P0585H11.115 (alanine transaminase), Oryza sativa [A3BFU9]

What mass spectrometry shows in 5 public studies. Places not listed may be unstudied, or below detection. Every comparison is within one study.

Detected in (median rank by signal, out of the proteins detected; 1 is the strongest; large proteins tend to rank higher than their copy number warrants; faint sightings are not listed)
seedling	no. 130 of 4200 (1 study)
leaf	no. 200 of 7500 (3 studies, 71 to 950)
seed	no. 2200 of 6000 (1 study)

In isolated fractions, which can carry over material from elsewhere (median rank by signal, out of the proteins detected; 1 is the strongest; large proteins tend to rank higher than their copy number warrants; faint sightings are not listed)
chloroplasts, membranes	no. 86 of 440 (1 study)

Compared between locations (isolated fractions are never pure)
Oryza sativa; seed vs leaf: 2.8× lower (n=3)